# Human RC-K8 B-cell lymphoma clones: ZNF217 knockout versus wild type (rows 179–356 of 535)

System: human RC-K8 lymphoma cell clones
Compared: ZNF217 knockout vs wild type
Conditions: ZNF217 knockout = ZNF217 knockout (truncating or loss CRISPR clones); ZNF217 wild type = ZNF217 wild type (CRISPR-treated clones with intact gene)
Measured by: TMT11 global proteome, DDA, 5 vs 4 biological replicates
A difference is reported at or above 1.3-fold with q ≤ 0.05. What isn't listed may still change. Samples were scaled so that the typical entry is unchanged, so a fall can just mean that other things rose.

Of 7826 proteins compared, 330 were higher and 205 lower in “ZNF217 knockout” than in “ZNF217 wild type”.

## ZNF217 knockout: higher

| gene | factor | q |
| --- | --- | --- |
| TMX4 | 1.7× | 0.02 |
| RBMXL1 | 1.7× | 0.03 |
| OSBPL3 | 1.7× | 0.01 |
| NMRK1 | 1.7× | 0.02 |
| CAPN2 | 1.7× | 0.04 |
| PML | 1.7× | 0.03 |
| SIK2 | 1.7× | 0.03 |
| OSGEPL1 | 1.7× | 0.005 |
| C12orf57 | 1.7× | 0.004 |
| NBEAL1 | 1.7× | 0.006 |
| SCRN3 | 1.7× | 0.003 |
| DST | 1.7× | 0.01 |
| SH3BGRL2 | 1.7× | 0.02 |
| MGST3 | 1.7× | 0.02 |
| SASH1 | 1.7× | 0.03 |
| SLC44A1 | 1.7× | 0.01 |
| EML2 | 1.7× | 0.01 |
| TNK2 | 1.7× | 0.03 |
| FKBP7 | 1.7× | 0.01 |
| TMCC1 | 1.7× | 0.01 |
| MPV17 | 1.7× | 0.03 |
| ZFYVE26 | 1.7× | 0.02 |
| ACSL1 | 1.7× | 0.04 |
| RUBCN | 1.7× | 0.04 |
| ATIC | 1.7× | 0.005 |
| STAT6 | 1.7× | 0.04 |
| CPT2 | 1.6× | 0.02 |
| STX12 | 1.6× | 0.04 |
| GNPDA2 | 1.6× | 0.03 |
| LIPA | 1.6× | 0.03 |
| HSD17B8 | 1.6× | 0.02 |
| HADHA | 1.6× | 0.04 |
| ARHGAP17 | 1.6× | 0.02 |
| STX3 | 1.6× | 0.02 |
| HIBCH | 1.6× | 0.04 |
| TDRD7 | 1.6× | 0.01 |
| PRKACB | 1.6× | 0.01 |
| CTTNBP2NL | 1.6× | 0.03 |
| ALDH6A1 | 1.6× | 0.02 |
| LPCAT1 | 1.6× | 0.02 |
| TMLHE | 1.6× | 0.02 |
| PDP1 | 1.6× | 0.03 |
| MMAA | 1.6× | 0.03 |
| PARP8 | 1.6× | 0.02 |
| DHTKD1 | 1.6× | 0.03 |
| C2orf69 | 1.6× | 0.01 |
| CUL9 | 1.6× | 0.02 |
| CAPNS1 | 1.6× | 0.03 |
| AKR1A1 | 1.6× | 0.006 |
| ENTPD1 | 1.6× | 0.02 |
| APIP | 1.6× | 0.02 |
| RIPOR2 | 1.6× | 0.01 |
| ANXA6 | 1.6× | 0.02 |
| ALS2 | 1.6× | 0.03 |
| AAMP | 1.6× | 0.01 |
| SYNE1 | 1.6× | 0.01 |
| PPA2 | 1.6× | 0.02 |
| ZMAT3 | 1.6× | 0.03 |
| SMARCAL1 | 1.6× | 0.002 |
| NSUN4 | 1.6× | 0.03 |
| FAM169A | 1.6× | 0.05 |
| CASP8 | 1.6× | 0.007 |
| PIP4K2C | 1.6× | 0.04 |
| STAT2 | 1.6× | 0.04 |
| BCAT1 | 1.6× | 0.03 |
| ISOC1 | 1.6× | 0.006 |
| SPATA20 | 1.6× | 0.04 |
| TNFSF9 | 1.6× | 0.03 |
| HSD17B4 | 1.6× | 0.03 |
| ARHGAP5 | 1.6× | 0.02 |
| F11R | 1.6× | 0.01 |
| RAP2C | 1.6× | 0.04 |
| MAGED2 | 1.5× | 0.03 |
| ALPK1 | 1.5× | 0.008 |
| NARS2 | 1.5× | 0.05 |
| SH3BGRL | 1.5× | 0.02 |
| DNAJC10 | 1.5× | 0.004 |
| L1RE1 | 1.5× | 0.02 |
| NSUN3 | 1.5× | 0.01 |
| RAB8B | 1.5× | 0.04 |
| AGPS | 1.5× | 0.02 |
| BCKDHB | 1.5× | 0.01 |
| PEX12 | 1.5× | 0.02 |
| MAPKBP1 | 1.5× | 0.02 |
| OTULIN | 1.5× | 0.04 |
| NIT1 | 1.5× | 0.04 |
| HACL1 | 1.5× | 0.02 |
| TAMM41 | 1.5× | 0.03 |
| RASSF5 | 1.5× | 0.02 |

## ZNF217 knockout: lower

| gene | factor | q |
| --- | --- | --- |
| ATAD5 | 1.6× | 0.03 |
| RTF2 | 1.6× | 0.03 |
| RBM38/RBM24 | 1.6× | 0.01 |
| TYW3 | 1.6× | 0.02 |
| PATZ1 | 1.6× | 0.01 |
| ZNF696 | 1.6× | 0.04 |
| MIS18BP1 | 1.5× | 0.01 |
| PPIL2 | 1.5× | 0.02 |
| TMEM161A | 1.5× | 0.04 |
| TRIM28 | 1.5× | 0.04 |
| MAN1A1 | 1.5× | 0.02 |
| MBD4 | 1.5× | 0.01 |
| CSE1L | 1.5× | 0.04 |
| KLF13 | 1.5× | 0.04 |
| UBE2L3 | 1.5× | 0.05 |
| BCL2L12 | 1.5× | 0.02 |
| INCENP | 1.5× | 0.05 |
| ZNF746 | 1.5× | 0.04 |
| TAF4 | 1.5× | 0.01 |
| TCF20 | 1.5× | 0.01 |
| ESPL1 | 1.5× | 0.03 |
| ZNF430 | 1.5× | 0.04 |
| ASPM | 1.5× | 0.03 |
| KNL1 | 1.5× | 0.03 |
| SECISBP2 | 1.5× | 0.03 |
| CAMSAP3 | 1.5× | 0.05 |
| ADAT2 | 1.5× | 0.02 |
| SNAPC1 | 1.5× | 0.04 |
| TCF3 | 1.5× | 0.05 |
| CCDC117 | 1.5× | 0.01 |
| SAPCD2 | 1.5× | 0.04 |
| FAM53B | 1.5× | 0.04 |
| RPL28 | 1.5× | 0.03 |
| RFK | 1.5× | 0.04 |
| PRR11 | 1.5× | 0.04 |
| MORC2 | 1.5× | 0.03 |
| ZMYM5 | 1.5× | 0.05 |
| RBL1 | 1.5× | 0.04 |
| C1GALT1 | 1.5× | 0.02 |
| ARHGAP19 | 1.5× | 0.05 |
| ZNF423 | 1.5× | 0.04 |
| TPD52L2 | 1.5× | 0.04 |
| ACP2 | 1.5× | 0.03 |
| SAMD1 | 1.5× | 0.02 |
| UBAP2 | 1.5× | 0.02 |
| RPL27 | 1.4× | 0.03 |
| TRMT2A | 1.4× | 0.04 |
| SUGP2 | 1.4× | 0.004 |
| SPAG5 | 1.4× | 0.03 |
| KIF20A | 1.4× | 0.04 |
| CDCA5 | 1.4× | 0.03 |
| CDK5RAP2 | 1.4× | 0.03 |
| CENPE | 1.4× | 0.05 |
| RAD18 | 1.4× | 0.03 |
| TMED10 | 1.4× | 0.03 |
| NEIL3 | 1.4× | 0.04 |
| TK1 | 1.4× | 0.03 |
| MRGBP | 1.4× | 0.03 |
| KIF11 | 1.4× | 0.05 |
| SEC11C | 1.4× | 0.05 |
| SASS6 | 1.4× | 0.04 |
| CENPF | 1.4× | 0.03 |
| ADNP | 1.4× | 0.04 |
| FAM83D | 1.4× | 0.03 |
| RBM41 | 1.4× | 0.04 |
| GLA | 1.4× | 0.03 |
| ZNF48 | 1.4× | 0.05 |
| REXO4 | 1.4× | 0.02 |
| GTF2E1 | 1.4× | 0.03 |
| STAU1 | 1.4× | 0.05 |
| SP1 | 1.4× | 0.04 |
| FAM3A | 1.4× | 0.04 |
| POLDIP3 | 1.4× | 0.02 |
| COA7 | 1.4× | 0.04 |
| NAA40 | 1.4× | 0.04 |
| LIN54 | 1.4× | 0.04 |
| DROSHA | 1.4× | 0.03 |
| DDX6 | 1.4× | 0.04 |
| TRIM24 | 1.4× | 0.05 |
| CIT | 1.4× | 0.01 |
| CRKL | 1.4× | 0.05 |
| KIAA1586 | 1.4× | 0.04 |
| CSPP1 | 1.4× | 0.03 |
| MORF4L1 | 1.4× | 0.03 |
| PPIH | 1.4× | 0.03 |
| SNAPC3 | 1.4× | 0.02 |
| DPYSL2 | 1.4× | 0.04 |
| RCOR1 | 1.4× | 0.05 |
| SNAPC4 | 1.4× | 0.02 |